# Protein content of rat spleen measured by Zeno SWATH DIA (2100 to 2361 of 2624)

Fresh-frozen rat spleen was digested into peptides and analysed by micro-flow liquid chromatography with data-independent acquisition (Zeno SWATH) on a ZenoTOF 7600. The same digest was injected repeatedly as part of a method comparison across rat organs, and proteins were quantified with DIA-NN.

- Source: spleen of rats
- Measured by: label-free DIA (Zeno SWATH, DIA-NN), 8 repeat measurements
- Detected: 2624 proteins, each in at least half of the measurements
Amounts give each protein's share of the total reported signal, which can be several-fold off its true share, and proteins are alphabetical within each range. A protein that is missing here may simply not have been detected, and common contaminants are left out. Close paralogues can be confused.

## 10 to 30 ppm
- Aacs (Acetoacetyl-CoA synthetase) [Q9JMI1]
- Abcd3 (ATP-binding cassette sub-family D member 3) [P16970]
- Abcf3 (ATP-binding cassette sub-family F member 3) [Q66H39]
- Abcg2 (Broad substrate specificity ATP-binding cassette transporter ABCG2) [Q80W57]
- Abhd16a (Phosphatidylserine lipase ABHD16A) [Q6MG55]
- Abhd6 (Monoacylglycerol lipase ABHD6) [Q5XI64]
- Abr (Active breakpoint cluster region-related protein) [A0A0G2JTR4]
- Acaca (Acetyl-CoA carboxylase 1) [P11497]
- Acad11 (Acyl-CoA dehydrogenase family member 11) [B3DMA2]
- Ace (Angiotensin-converting enzyme) [P47820]
- Adap2 (Arf-GAP with dual PH domain-containing protein 2) [Q9JK15]
- Adnp (Activity-dependent neuroprotector homeobox protein) [Q9JKL8]
- Agap2 (Arf-GAP with GTPase, ANK repeat and PH domain-containing protein 2) [Q8CGU4]
- Agrn (Agrin) [P25304]
- Akap1 (A-kinase anchor protein 1, mitochondrial) [O88884]
- Akt2 (RAC-beta serine/threonine-protein kinase) [P47197]
- Alkbh3 (Alpha-ketoglutarate-dependent dioxygenase alkB homolog 3) [Q5XIC8]
- Aox2 (Aldehyde oxidase 2) [Q5QE78]
- App (Amyloid-beta precursor protein) [P08592]
- Araf (Serine/threonine-protein kinase A-Raf) [P14056]
- Arfgap1 (ADP-ribosylation factor GTPase-activating protein 1) [Q62848]
- Arfgef2 (Brefeldin A-inhibited guanine nucleotide-exchange protein 2) [Q7TSU1]
- Arfip2 (Arfaptin-2) [Q6AY65]
- Armt1 (Damage-control phosphatase ARMT1) [Q6AYT5]
- Atp6v0c (V-type proton ATPase 16 kDa proteolipid subunit c) [P63081]
- Atp7a (Copper-transporting ATPase 1) [P70705]
- Atxn3 (Ataxin-3) [O35815]
- Basp1 (Brain acid soluble protein 1) [Q05175]
- Bckdhb (2-oxoisovalerate dehydrogenase subunit beta, mitochondrial) [P35738]
- Bdh2 (Dehydrogenase/reductase SDR family member 6) [D4A1J4]
- Bop1 (Ribosome biogenesis protein BOP1) [Q562C2]
- Borcs6 (BLOC-1-related complex subunit 6) [Q66H43]
- Cadm1 (Cell adhesion molecule 1) [Q6AYP5]
- Cadm4 (Cell adhesion molecule 4) [Q1WIM1]
- Capn5 (Calpain-5) [Q8R4C0]
- Cask (Peripheral plasma membrane protein CASK) [Q62915]
- Cblb (E3 ubiquitin-protein ligase CBL-B) [Q8K4S7]
- Cbr4 (3-oxoacyl-[acyl-carrier-protein] reductase) [Q7TS56]
- Cd14 (Monocyte differentiation antigen CD14) [Q63691]
- Cd82 (CD82 antigen) [O70352]
- Cdh2 (Cadherin-2) [Q9Z1Y3]
- Cdk12 (Cyclin-dependent kinase 12) [Q3MJK5]
- Ceacam1 (Cell adhesion molecule CEACAM1) [P16573]
- Cfap36 (Cilia- and flagella-associated protein 36) [Q4V8E4]
- Cfd (Complement factor D) [P32038]
- Chchd6 (MICOS complex subunit Mic25) [D4A7N1]
- Chid1 (Chitinase domain-containing protein 1) [A0JPQ9]
- Chp1 (Calcineurin B homologous protein 1) [P61023]
- Clcn7 (H(+)/Cl(-) exchange transporter 7) [P51799]
- Clpb (Mitochondrial disaggregase) [Q9WTT2]
- Cnrip1 (CB1 cannabinoid receptor-interacting protein 1) [Q5M7A7]
- Cog6 (Conserved oligomeric Golgi complex subunit 6) [Q68FP9]
- Commd3 (COMM domain-containing protein 3) [Q6P9U3]
- Coq8b (Atypical kinase COQ8B, mitochondrial) [Q6AY19]
- Coq9 (Ubiquinone biosynthesis protein COQ9, mitochondrial) [Q68FT1]
- Cox6a1 (Cytochrome c oxidase subunit 6A1, mitochondrial) [P10818]
- Cpsf4 (Cleavage and polyadenylation specificity factor subunit 4) [Q5FVR7]
- Creld1 (Protein disulfide isomerase Creld1) [Q4V7F2]
- Crnkl1 (Crooked neck-like protein 1) [P63155]
- Crtc2 (CREB-regulated transcription coactivator 2) [Q3LRZ1]
- Csnk1d (Casein kinase I isoform delta) [Q06486]
- Cyb5b (Cytochrome b5 type B) [P04166]
- Cyb5r1 (NADH-cytochrome b5 reductase 1) [Q5EB81]
- Cyld (Ubiquitin carboxyl-terminal hydrolase CYLD) [Q66H62]
- Cyp51a1 (Lanosterol 14-alpha demethylase) [Q64654]
- Dapk3 (Death-associated protein kinase 3) [O88764]
- Dcaf8 (DDB1- and CUL4-associated factor 8) [Q5U2M6]
- Dcakd (Dephospho-CoA kinase domain-containing protein) [Q6AY55]
- Dgka (Diacylglycerol kinase alpha) [P51556]
- Dnajb6 (DnaJ homolog subfamily B member 6) [Q6AYU3]
- Dnajc10 (DnaJ homolog subfamily C member 10) [Q498R3]
- Dok3 (Docking protein 3) [B2RYG7]
- Dpep2 (Dipeptidase 2) [Q5M872]
- Dpyd (Dihydropyrimidine dehydrogenase [NADP(+)]) [O89000]
- Dus3l (tRNA-dihydrouridine(47) synthase [NAD(P)(+)]-like) [Q3KRC5]
- Dync2h1 (Cytoplasmic dynein 2 heavy chain 1) [Q9JJ79]
- Echdc1 (Ethylmalonyl-CoA decarboxylase) [Q6AYG5]
- Efemp1 (EGF-containing fibulin-like extracellular matrix protein 1) [O35568]
- Ei24 (Etoposide-induced protein 2.4 homolog) [Q4KM77]
- Eif1ad (Probable RNA-binding protein EIF1AD) [Q5RKI6]
- Eif2b4 (Translation initiation factor eIF2B subunit delta) [Q63186]
- Eipr1 (EARP and GARP complex-interacting protein 1) [Q5PPK9]
- Erc1 (ELKS/Rab6-interacting/CAST family member 1) [Q811U3]
- Erc2 (ERC protein 2) [Q8K3M6]
- Exoc2 (Exocyst complex component 2) [O54921]
- Faf1 (FAS-associated factor 1) [Q924K2]
- Faf2 (FAS-associated factor 2) [Q5BK32]
- Fbxo6 (F-box only protein 6) [Q923V4]
- Fgfr1op2 (FGFR1 oncogene partner 2 homolog) [Q6TA25]
- Fnbp1l (Formin-binding protein 1-like) [Q2HWF0]
- Fnta (Protein farnesyltransferase/geranylgeranyltransferase type-1 subunit alpha) [Q04631]
- Frmd8 (FERM domain-containing protein 8) [Q5U2R3]
- Ftsj3 (pre-rRNA 2'-O-ribose RNA methyltransferase FTSJ3) [Q5RJT2]
- Fyn (Tyrosine-protein kinase Fyn) [Q62844]
- Galm (Galactose mutarotase) [Q66HG4]
- Gch1 (GTP cyclohydrolase 1) [P22288]
- Gde1 (Glycerophosphodiester phosphodiesterase 1) [Q9JL55]
- Glmp (Glycosylated lysosomal membrane protein) [Q68FV6]
- GLTP (Glycolipid transfer protein) [B0BNM9]
- Gna11 (Guanine nucleotide-binding protein subunit alpha-11) [Q9JID2]
- Golga7 (Golgin subfamily A member 7) [Q6AYQ1]
- Hibch (3-hydroxyisobutyryl-CoA hydrolase, mitochondrial) [Q5XIE6]
- Homer2 (Homer protein homolog 2) [O88801]
- Htt (Huntingtin) [P51111]
- Ikbkb (Inhibitor of nuclear factor kappa-B kinase subunit beta) [Q9QY78]
- Il33 (Interleukin-33) [Q66H70]
- Impa2 (Inositol monophosphatase 2) [Q8CIN7]
- Impact (Protein IMPACT) [Q5GFD9]
- Itm2b (Integral membrane protein 2B) [Q5XIE8]
- Jam3 (Junctional adhesion molecule C) [Q68FQ2]
- Kif3c (Kinesin-like protein KIF3C) [O55165]
- Krt7 (Keratin, type II cytoskeletal 7) [Q6IG12]
- Lactb2 (Endoribonuclease LACTB2) [Q561R9]
- Lck (Proto-oncogene tyrosine-protein kinase LCK) [Q01621]
- Lcmt1 (Leucine carboxyl methyltransferase 1) [Q6P4Z6]
- Lig1 (DNA ligase 1) [Q9JHY8]
- Llgl1 (Lethal(2) giant larvae protein homolog 1) [Q8K4K5]
- Lmf2 (Lipase maturation factor 2) [A1L1J9]
- Ltv1 (Protein LTV1 homolog) [Q68FR7]
- Luzp1 (Leucine zipper protein 1) [Q9ESV1]
- Lztfl1 (Leucine zipper transcription factor-like protein 1) [Q562C6]
- Mapre3 (Microtubule-associated protein RP/EB family member 3) [Q5XIT1]
- Mark2 (Serine/threonine-protein kinase MARK2) [O08679]
- Mcpt1 (Mast cell protease 1) [P09650]
- Mdc1 (Mediator of DNA damage checkpoint protein 1) [Q5U2M8]
- Mef2d (Myocyte-specific enhancer factor 2D) [O89038]
- Mff (Mitochondrial fission factor) [Q4KM98]
- Mindy1 (Ubiquitin carboxyl-terminal hydrolase MINDY-1) [Q5BJQ2]
- Morf4l1 (Mortality factor 4-like protein 1) [Q6AYU1]
- Mre11 (Double-strand break repair protein MRE11) [Q9JIM0]
- Mrpl11 (Large ribosomal subunit protein uL11m) [Q5XIE3]
- Mrpl3 (Large ribosomal subunit protein uL3m) [P18665]
- Mrpl41 (Large ribosomal subunit protein mL41) [Q5BJX1]
- Mrpl42 (Large ribosomal subunit protein mL42) [P0C2B9]
- Mrps26 (Small ribosomal subunit protein mS26) [Q9EPJ3]
- Mrps31 (Small ribosomal subunit protein mS31) [B0BN56]
- Mrrf (Ribosome-recycling factor, mitochondrial) [Q5RKI9]
- Mtor (Serine/threonine-protein kinase mTOR) [P42346]
- Mtrf1l (Peptide chain release factor 1-like, mitochondrial) [Q4V7E5]
- Nadk2 (NAD kinase 2, mitochondrial) [Q1HCL7]
- Ncbp2 (Nuclear cap-binding protein subunit 2) [B1WC40]
- Nckap1 (Nck-associated protein 1) [P55161]
- Ndufaf3 (NADH dehydrogenase [ubiquinone] 1 alpha subcomplex assembly factor 3) [O08776]
- Ndufaf4 (NADH dehydrogenase [ubiquinone] 1 alpha subcomplex assembly factor 4) [Q9NQR8]
- Ndufv3 (NADH dehydrogenase [ubiquinone] flavoprotein 3, mitochondrial) [Q6PCU8]
- Nfyb (Nuclear transcription factor Y subunit beta) [P63140]
- Nfyc (Nuclear transcription factor Y subunit gamma) [Q62725]
- Nif3l1 (NIF3-like protein 1) [Q4V7D6]
- Nlrx1 (NLR family member X1) [Q5FVQ8]
- Npy (Pro-neuropeptide Y) [P07808]
- Ntmt1 (N-terminal Xaa-Pro-Lys N-methyltransferase 1) [Q5BJX0]
- Oxr1 (Oxidation resistance protein 1) [Q4V8B0]
- P20762 (Ig gamma-2C chain C region)
- Paf1 (RNA polymerase II-associated factor 1 homolog) [Q4V886]
- Pag1 (Phosphoprotein associated with glycosphingolipid-enriched microdomains 1) [Q9JM80]
- Patj (InaD-like protein) [F1MAD2]
- Pdgfrb (Platelet-derived growth factor receptor beta) [Q05030]
- Pdp1 ([Pyruvate dehydrogenase [acetyl-transferring]]-phosphatase 1, mitochondrial) [O88483]
- Pef1 (Peflin) [Q641Z8]
- Pelp1 (Proline-, glutamic acid- and leucine-rich protein 1) [Q56B11]
- Pex5 (Peroxisomal targeting signal 1 receptor) [Q2M2R8]
- Phrf1 (PHD and RING finger domain-containing protein 1) [Q63625]
- Pip4p1 (Type 1 phosphatidylinositol 4,5-bisphosphate 4-phosphatase) [Q5PPM8]
- Plcb4 (1-phosphatidylinositol 4,5-bisphosphate phosphodiesterase beta-4) [Q9QW07]
- Pold1 (DNA polymerase delta catalytic subunit) [O54747]
- Polr2e (DNA-directed RNA polymerases I, II, and III subunit RPABC1) [B0BNE2]
- Polr2g (DNA-directed RNA polymerase II subunit RPB7) [P62489]
- Pou2f3 (POU domain, class 2, transcription factor 3) [P42571]
- Ppfia3 (Liprin-alpha-3) [Q91Z79]
- Ppip5k1 (Inositol hexakisphosphate and diphosphoinositol-pentakisphosphate kinase 1) [P0C644]
- Ppp3cb (Serine/threonine-protein phosphatase 2B catalytic subunit beta isoform) [P20651]
- Ppp4c (Serine/threonine-protein phosphatase 4 catalytic subunit) [Q5BJ92]
- Prkab1 (5'-AMP-activated protein kinase subunit beta-1) [P80386]
- Prkacb (cAMP-dependent protein kinase catalytic subunit beta) [P68182]
- Prxl2b (Prostamide/prostaglandin F synthase) [D3ZVR7]
- Ptgs1 (Prostaglandin G/H synthase 1) [Q63921]
- Ptpn9 (Tyrosine-protein phosphatase non-receptor type 9) [Q641Z2]
- Ptpra (Receptor-type tyrosine-protein phosphatase alpha) [Q03348]
- Pyroxd2 (Pyridine nucleotide-disulfide oxidoreductase domain-containing protein 2) [Q68FT3]
- Q66H24 (Uncharacterized protein C9orf40 homolog)
- Q6AY72 (UPF0449 protein C19orf25 homolog)
- Rab12 (Ras-related protein Rab-12) [P35284]
- Rab13 (Ras-related protein Rab-13) [P35286]
- Rab28 (Ras-related protein Rab-28) [P51158]
- Rab34 (Ras-related protein Rab-34) [Q5U1Y1]
- Rab3il1 (Guanine nucleotide exchange factor for Rab-3A) [Q99NH3]
- Rabep1 (Rab GTPase-binding effector protein 1) [O35550]
- Rae1 (mRNA export factor) [Q3SWS8]
- Rbck1 (RanBP-type and C3HC4-type zinc finger-containing protein 1) [Q62921]
- Rbp4 (Retinol-binding protein 4) [P04916]
- Rgs14 (Regulator of G-protein signaling 14) [O08773]
- Rhob (Rho-related GTP-binding protein RhoB) [P62747]
- Rhot2 (Mitochondrial Rho GTPase 2) [Q7TSA0]
- Riox2 (Ribosomal oxygenase 2) [Q8CFC1]
- Rnf40 (E3 ubiquitin-protein ligase BRE1B) [Q8CJB9]
- Rpap3 (RNA polymerase II-associated protein 3) [Q68FQ7]
- Rrp15 (RRP15-like protein) [Q5M947]
- Rrs1 (Ribosome biogenesis regulatory protein homolog) [A1A5P2]
- Rsrc2 (Arginine/serine-rich coiled-coil protein 2) [Q5PQR4]
- Rtn3 (Reticulon-3) [Q6RJR6]
- Scrn2 (Secernin-2) [Q6AYR8]
- Sde2 (UBL fusion protein SDE2) [Q5BJN8]
- Sdhd (Succinate dehydrogenase [ubiquinone] cytochrome b small subunit, mitochondrial) [Q6PCT8]
- Sel1l (Protein sel-1 homolog 1) [Q80Z70]
- Sf3b4 (Splicing factor 3B subunit 4) [Q6AYL5]
- Sh3glb2 (Endophilin-B2) [Q5PPJ9]
- Shank3 (SH3 and multiple ankyrin repeat domains protein 3) [Q9JLU4]
- Shc3 (SHC-transforming protein 3) [O70143]
- Sike1 (Suppressor of IKBKE 1) [Q5FWT9]
- Sirt5 (NAD-dependent protein deacylase sirtuin-5, mitochondrial) [Q68FX9]
- Slc25a1 (Tricarboxylate transport protein, mitochondrial) [P32089]
- Slc25a18 (Mitochondrial glutamate carrier 2) [Q505J6]
- Slc44a1 (Choline transporter-like protein 1) [Q8VII6]
- Slc4a7 (Sodium bicarbonate cotransporter 3) [Q9R1N3]
- Slc7a5 (Large neutral amino acids transporter small subunit 1) [Q63016]
- Slc9a1 (Sodium/hydrogen exchanger 1) [P26431]
- Sncg (Gamma-synuclein) [Q63544]
- Snrpc (U1 small nuclear ribonucleoprotein C) [D3ZCL3]
- Specc1l (Cytospin-A) [Q2KN99]
- Srgap2 (SLIT-ROBO Rho GTPase-activating protein 2) [D4A208]
- Srgn (Serglycin) [P04917]
- Stx3 (Syntaxin-3) [Q08849]
- Stx6 (Syntaxin-6) [Q63635]
- Supv3l1 (ATP-dependent RNA helicase SUPV3L1, mitochondrial) [Q5EBA1]
- Sycp1 (Synaptonemal complex protein 1) [Q03410]
- Synrg (Synergin gamma) [Q9JKC9]
- Tars2 (Threonine--tRNA ligase, mitochondrial) [Q68FW7]
- Tbce (Tubulin-specific chaperone E) [Q5FVQ9]
- Tbcel (Tubulin-specific chaperone cofactor E-like protein) [Q5PQJ7]
- Them6 (Protein THEM6) [Q5XIE1]
- Thoc5 (THO complex subunit 5 homolog) [Q68FX7]
- Timm10 (Mitochondrial import inner membrane translocase subunit Tim10) [P62074]
- Timm8b (Mitochondrial import inner membrane translocase subunit Tim8 B) [P62078]
- Tm9sf2 (Transmembrane 9 superfamily member 2) [Q66HG5]
- Tmco1 (Calcium load-activated calcium channel) [Q5I0H4]
- Tmem126a (Transmembrane protein 126A) [Q5HZA9]
- Tmem214 (Transmembrane protein 214) [A1L1L2]
- Tmod1 (Tropomodulin-1) [P70567]
- Tnfaip8l2 (Tumor necrosis factor alpha-induced protein 8-like protein 2) [Q6AYJ8]
- Tor1aip2 (Torsin-1A-interacting protein 2) [Q6P752]
- Trappc4 (Trafficking protein particle complex subunit 4) [Q69BT7]
- Trip10 (Cdc42-interacting protein 4) [P97531]
- Trip13 (Pachytene checkpoint protein 2 homolog) [Q5XHZ9]
- Tsfm (Elongation factor Ts, mitochondrial) [Q9QYU2]
- Ubac1 (Ubiquitin-associated domain-containing protein 1) [Q5XIR9]
- Ube4a (Ubiquitin conjugation factor E4 A) [Q6P7A2]
- Uimc1 (BRCA1-A complex subunit RAP80) [Q5PQK4]
- Uqcc2 (Ubiquinol-cytochrome-c reductase complex assembly factor 2) [B5DFN3]
- Usp10 (Ubiquitin carboxyl-terminal hydrolase 10) [Q3KR59]
- Usp16 (Ubiquitin carboxyl-terminal hydrolase 16) [Q2KJ09]
- Usp4 (Ubiquitin carboxyl-terminal hydrolase 4) [B2GUZ1]
- Vipas39 (Spermatogenesis-defective protein 39 homolog) [Q5PQN6]
- Vps33a (Vacuolar protein sorting-associated protein 33A) [Q63615]
- Vps35l (VPS35 endosomal protein-sorting factor-like) [Q5XI83]
- Vps50 (Syndetin) [F1LSG8]
- Wdr12 (Ribosome biogenesis protein WDR12) [P61480]
- Wdr26 (WD repeat-containing protein 26) [F1LTR1]
- Wdr70 (WD repeat-containing protein 70) [Q5EB92]
- Yme1l1 (ATP-dependent zinc metalloprotease YME1L1) [Q925S8]
- Yod1 (Ubiquitin thioesterase OTU1) [Q32Q05]
- Zc3h14 (Zinc finger CCCH domain-containing protein 14) [Q7TMD5]
- Zfand6 (AN1-type zinc finger protein 6) [Q6DGF4]